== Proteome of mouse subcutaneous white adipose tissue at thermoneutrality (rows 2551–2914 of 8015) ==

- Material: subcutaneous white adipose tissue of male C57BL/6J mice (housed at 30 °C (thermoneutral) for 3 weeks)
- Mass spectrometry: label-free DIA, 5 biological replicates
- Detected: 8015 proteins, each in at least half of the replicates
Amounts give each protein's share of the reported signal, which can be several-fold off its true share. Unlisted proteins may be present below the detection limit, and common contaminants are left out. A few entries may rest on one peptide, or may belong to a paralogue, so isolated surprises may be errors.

Rank	Gene	Abundance (ppm)	Detected in
2551	Bche	30	5/5
2552	Akt1/Akt2	30	5/5
2553	Rps24	30	5/5
2554	Smap1	30	5/5
2555	Nfkb1	30	5/5
2556	Rpa3	30	5/5
2557	Pdia5	30	5/5
2558	Tor1b	30	5/5
2559	Slc6a2	30	5/5
2560	Ppme1	30	5/5
2561	Hgfac	30	5/5
2562	Ppih	30	5/5
2563	Ndufaf2	30	5/5
2564	Fbxo22	30	5/5
2565	Kank3	30	5/5
2566	Ddx6	30	5/5
2567	Q9CRC3	30	5/5
2568	Casp8	30	5/5
2569	Igtp	30	5/5
2570	Pfn2	30	5/5
2571	Aamdc	30	5/5
2572	Siae	30	5/5
2573	Plp2	30	5/5
2574	Cd63	30	5/5
2575	Xpnpep1	30	5/5
2576	Btnl9	30	5/5
2577	Oxsm	30	5/5
2578	Mapre2	30	5/5
2579	Ankfy1	30	5/5
2580	Coq6	30	5/5
2581	Snap29	30	5/5
2582	Rab4b	30	5/5
2583	Rab32	30	5/5
2584	Svil	30	5/5
2585	Ebp	29	5/5
2586	Map2k6	29	5/5
2587	Lsm2	29	5/5
2588	Stoml2	29	5/5
2589	Commd10	29	5/5
2590	Rgs10	29	5/5
2591	Chchd2	29	5/5
2592	Aimp2	29	5/5
2593	Pla2g15	29	5/5
2594	Poldip2	29	5/5
2595	Casp1	29	5/5
2596	Grap2	29	5/5
2597	Fbln2	29	5/5
2598	Ranbp2	29	5/5
2599	Map3k3	29	5/5
2600	Tax1bp3	29	5/5
2601	Acsm3	29	5/5
2602	Washc4	29	5/5
2603	Snrnp200	29	5/5
2604	Vps13a/Vps13c	29	5/5
2605	Sardh	29	5/5
2606	Cd1d1	29	5/5
2607	Lamtor5	29	5/5
2608	Msrb3	29	5/5
2609	Nfs1	29	5/5
2610	Git1	29	5/5
2611	Cacna2d1	29	5/5
2612	Trappc6b	29	5/5
2613	Gamt	29	5/5
2614	Ifi204	29	5/5
2615	Ing3	29	5/5
2616	Lims2	29	5/5
2617	Eea1	29	5/5
2618	Bzw2/Bzw1	29	5/5
2619	Pxmp2	29	5/5
2620	Tiprl	29	5/5
2621	Rras2	29	5/5
2622	Arf6	29	5/5
2623	Dtymk	29	5/5
2624	Trappc5	29	5/5
2625	Rab34	29	5/5
2626	Xpnpep2	28	5/5
2627	Top2b	28	5/5
2628	Ltbp4	28	5/5
2629	Supt4h1a/Supt4h1b	28	5/5
2630	Armc10	28	5/5
2631	Camk1d/Camk1	28	5/5
2632	Poldip3	28	5/5
2633	Spag9	28	5/5
2634	Eng	28	5/5
2635	Galnt2	28	5/5
2636	Lrrc47	28	5/5
2637	Pdk1	28	5/5
2638	Stx6	28	5/5
2639	Naa11/Naa10	28	5/5
2640	Hsd17b13/Hsd17b11	28	5/5
2641	Abcd3	28	5/5
2642	Itpr2	28	5/5
2643	P4ha1	28	5/5
2644	Niban2	28	5/5
2645	Lrrfip1	28	5/5
2646	Hspa13	28	5/5
2647	Uchl5	28	5/5
2648	Trappc1	28	5/5
2649	Abcc1	28	5/5
2650	Cab39	28	5/5
2651	Nup62	28	5/5
2652	Klhdc7a	28	5/5
2653	Luc7l2/Luc7l	28	5/5
2654	Cd79a	28	5/5
2655	Ogt	28	5/5
2656	Mrpl19	28	5/5
2657	Stap1	28	5/5
2658	Rock1/Rock2	28	5/5
2659	Rrp7a	28	5/5
2660	Irf3	28	5/5
2661	Sf3b6	28	5/5
2662	Synm	28	5/5
2663	Ubl4a	28	5/5
2664	Mmd	28	5/5
2665	Stat6	28	5/5
2666	Eppk1/Plec	28	5/5
2667	Vps4a	28	5/5
2668	P01746	28	5/5
2669	Dmtn	28	5/5
2670	Pex3	28	5/5
2671	Glmp	28	5/5
2672	Osbpl8	28	5/5
2673	Igfals	28	5/5
2674	Emc4	28	5/5
2675	H2-Q8	28	5/5
2676	Mia3	28	5/5
2677	Usp15	28	5/5
2678	Ppp1r3a	27	4/5
2679	Tsnax	27	5/5
2680	Lyn	27	5/5
2681	Ifi30	27	5/5
2682	Sphk2	27	5/5
2683	Anks1a	27	5/5
2684	Miga2	27	5/5
2685	Ipo11	27	5/5
2686	Ccnl1	27	5/5
2687	Tacc1	27	5/5
2688	P2rx4	27	5/5
2689	Dcxr	27	5/5
2690	Tmlhe	27	5/5
2691	Scrn1	27	5/5
2692	Cdk4	27	5/5
2693	Arpp19	27	5/5
2694	Cryzl1	27	5/5
2695	Huwe1	27	5/5
2696	Cul2	27	5/5
2697	Coa3	27	5/5
2698	Cggbp1	27	5/5
2699	Palld	27	5/5
2700	Diaph1	27	5/5
2701	Nck1	27	5/5
2702	Gfer	27	5/5
2703	Sart1	27	5/5
2704	Flii	27	5/5
2705	Ppm1f	27	5/5
2706	Ifnar2	27	5/5
2707	Mbl1	27	5/5
2708	Q9CPS8	27	5/5
2709	Alg5	27	5/5
2710	Grn	27	5/5
2711	Snx17	27	5/5
2712	Smurf2/Nedd4/Nedd4l/…	27	5/5
2713	Tns2	27	5/5
2714	Arih1	27	5/5
2715	Ms4a1	27	5/5
2716	Aarsd1	27	5/5
2717	Slc12a7	27	5/5
2718	P01665	27	5/5
2719	Nckap1	27	5/5
2720	Magee1	27	5/5
2721	Gmds	27	5/5
2722	Ptgs1	27	5/5
2723	Pcnt	27	5/5
2724	Trappc4	27	5/5
2725	Xrn2	27	5/5
2726	Dock9	27	5/5
2727	Uros	27	5/5
2728	Creb1	27	5/5
2729	Zranb2	27	5/5
2730	Mzb1	27	5/5
2731	Stub1	27	5/5
2732	Lmf1	27	5/5
2733	Hmbs	27	5/5
2734	Commd7	27	5/5
2735	Sf3b4	27	5/5
2736	Sgpl1	27	5/5
2737	Prnp	27	5/5
2738	Igkv12-41	27	5/5
2739	Trmt12	27	5/5
2740	Gpx7	27	5/5
2741	Appl1	27	5/5
2742	Txnrd2	27	5/5
2743	Enoph1	27	5/5
2744	Cdk16/Cdk17	27	5/5
2745	Hacd3	27	5/5
2746	Ltc4s	27	5/5
2747	Cutc	27	5/5
2748	Recql5	26	5/5
2749	Srrm2	26	5/5
2750	Igbp1	26	5/5
2751	Gpihbp1	26	5/5
2752	Atp6v1d	26	5/5
2753	Colgalt1	26	5/5
2754	Acap2	26	5/5
2755	Anapc2	26	5/5
2756	Scarb1	26	5/5
2757	Babam2	26	5/5
2758	Itga5	26	5/5
2759	Acsf3	26	5/5
2760	Fam171a2	26	5/5
2761	Commd3	26	5/5
2762	Ipo4	26	5/5
2763	Tbcc	26	5/5
2764	Nipsnap3b	26	5/5
2765	Gabpa	26	5/5
2766	Pcyt1a	26	5/5
2767	Washc2	26	5/5
2768	Ddah1	26	5/5
2769	Map2k2	26	5/5
2770	Trim72	26	5/5
2771	Septin4	26	5/5
2772	Sars2	26	5/5
2773	Atxn2l	26	5/5
2774	Prcp	26	5/5
2775	Clic5	26	5/5
2776	Emc6	26	5/5
2777	Rasip1	26	5/5
2778	Acy1	26	5/5
2779	Vkorc1l1	26	5/5
2780	Nasp	26	5/5
2781	Abhd15	26	5/5
2782	Iscu	26	5/5
2783	Epn1	26	5/5
2784	Ubr4	26	5/5
2785	Slc9a6	26	5/5
2786	Cadm4	26	5/5
2787	Ada	26	5/5
2788	Arid1a/Anxa1	26	5/5
2789	Tradd	26	5/5
2790	Dennd10	26	5/5
2791	Scly	26	5/5
2792	Igkv7-33	26	5/5
2793	Casp3	26	5/5
2794	Tmem138	26	5/5
2795	Git2	26	5/5
2796	Enpp4	26	5/5
2797	Nrdc	26	5/5
2798	Nrp1	26	5/5
2799	Fnta	26	5/5
2800	Bub3	26	5/5
2801	Ahcyl1	26	5/5
2802	Mtr	26	5/5
2803	Tmem65	26	5/5
2804	Ptges2	26	5/5
2805	Vbp1	26	5/5
2806	Gsdmd	26	5/5
2807	Tial1	26	5/5
2808	Sparcl1	26	5/5
2809	Cyria/Cyrib	26	5/5
2810	Wdr5	26	5/5
2811	Inpp5d	26	5/5
2812	Mapkapk2/Mapkapk3/Prkx	26	5/5
2813	Clip1	26	5/5
2814	Cyba	26	5/5
2815	Pbdc1	26	5/5
2816	Atp13a1	26	5/5
2817	Syn1	26	5/5
2818	Gmfg	26	5/5
2819	Clcc1	26	5/5
2820	Cd93	26	5/5
2821	Cybb	26	5/5
2822	Supt16h	26	5/5
2823	Trir	26	5/5
2824	Eef1a2	25	5/5
2825	Epb41l3	25	5/5
2826	Hmgn3	25	5/5
2827	Gpnmb	25	5/5
2828	Nop58	25	5/5
2829	Ubtf	25	5/5
2830	Sun2	25	5/5
2831	Skic3	25	5/5
2832	Gar1	25	5/5
2833	Nudt2	25	5/5
2834	Pip4k2a/Pip4k2b	25	5/5
2835	Nol3	25	5/5
2836	Rab22a/Rab31	25	5/5
2837	Ubxn4	25	5/5
2838	Islr	25	5/5
2839	Atp11b	25	5/5
2840	Spag8	25	5/5
2841	Mrps9	25	5/5
2842	Poglut3	25	5/5
2843	Tuba8	25	5/5
2844	Afap1	25	5/5
2845	Comtd1	25	5/5
2846	Herc4	25	5/5
2847	Ldhd	25	5/5
2848	Q6PIU9	25	5/5
2849	Man1a1	25	5/5
2850	Pxdn	25	5/5
2851	Slfn5	25	5/5
2852	Cox7a1	25	5/5
2853	Abhd11	25	5/5
2854	Dhrs11	25	5/5
2855	Tbl2	25	5/5
2856	Plcb3	25	5/5
2857	Arsb	25	5/5
2858	Reep6	25	5/5
2859	Tars3/Tars1	25	5/5
2860	Dap	25	5/5
2861	Rbbp7	25	5/5
2862	Eif1a/Eif1ax	25	5/5
2863	Ndufa1	25	5/5
2864	Cbfb	25	5/5
2865	Hnrnph2	25	5/5
2866	Gbp3	25	5/5
2867	Tmem123	25	5/5
2868	Slc25a35	25	5/5
2869	P01881	25	5/5
2870	Tuba1a	25	5/5
2871	Nudcd2	25	5/5
2872	Hacl1	25	5/5
2873	Mcee	25	5/5
2874	Stxbp1	25	5/5
2875	Folh1/Naalad2	25	5/5
2876	Smchd1	25	5/5
2877	Polr2a	25	5/5
2878	Slc9a9	25	5/5
2879	Myot	25	5/5
2880	Ppp6r3	25	5/5
2881	Endod1	25	5/5
2882	Map7d1	25	5/5
2883	Celf2	25	5/5
2884	Dus3l	25	5/5
2885	Pym1	25	5/5
2886	Mta2	25	5/5
2887	Tomm40	25	5/5
2888	Nup214	25	5/5
2889	Dock7/Dock6	25	5/5
2890	Hmox1	25	5/5
2891	Add2/Add1	25	5/5
2892	Cul1	25	5/5
2893	Zng1	25	5/5
2894	Clic6/Clic5/Clic4	25	5/5
2895	Ccs	25	5/5
2896	Ppp1r10	24	5/5
2897	Ugt1a6	24	5/5
2898	Adrm1	24	5/5
2899	Aif1	24	5/5
2900	Mme	24	5/5
2901	Cd79b	24	5/5
2902	Nt5c2	24	5/5
2903	Nlrx1	24	5/5
2904	Eif4e3	24	5/5
2905	Sec62	24	5/5
2906	Etfrf1	24	5/5
2907	Was	24	5/5
2908	Smtn	24	5/5
2909	Mid1ip1	24	5/5
2910	Metap1	24	5/5
2911	Ybx3	24	5/5
2912	Man2c1	24	5/5
2913	Nceh1	24	5/5
2914	Cwf19l1	24	5/5